PC P-40:3

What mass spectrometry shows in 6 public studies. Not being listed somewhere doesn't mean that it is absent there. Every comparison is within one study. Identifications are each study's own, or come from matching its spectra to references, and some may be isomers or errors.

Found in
* blood serum (Homo sapiens): 3 studies
* blood plasma (Homo sapiens): 2 studies
* Huh-7 Lok cells (Homo sapiens): 1 study
* blood plasma (Rattus norvegicus): 1 study